CHLRE_17g721500v5, Starch synthase, chloroplastic/amyloplastic, Chlamydomonas reinhardtii

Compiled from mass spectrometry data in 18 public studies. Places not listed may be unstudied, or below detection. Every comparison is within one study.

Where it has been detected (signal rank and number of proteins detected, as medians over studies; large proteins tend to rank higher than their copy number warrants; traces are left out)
  cultured cells; #360 of 2400 (14 studies, middle half 180 to 720)

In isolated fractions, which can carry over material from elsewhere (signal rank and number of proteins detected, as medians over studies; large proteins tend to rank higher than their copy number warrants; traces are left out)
  cilia; #62 of 1100 (1 study)
  cultured cells, thylakoids; #100 of 2200 (1 study)
  cultured cells, membranes; #250 of 1800 (1 study)

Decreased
  very low CO2 (24 h) vs high CO2, in wild type, in Chlamydomonas reinhardtii CC-4349 cells grown photoautotrophically: 1.9-fold (n=6)

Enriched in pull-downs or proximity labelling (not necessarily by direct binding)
  uL5c-HA pull-down vs untagged control, both after 15 min at 40 °C, in anti-HA pull-downs of plastid ribosomes (uL5c-HA) from Chlamydomonas reinhardtii CC-1690 cells vs anti-HA pull-downs from Chlamydomonas reinhardtii CC-1690 cells without HA-tagged protein: 11-fold (n=3)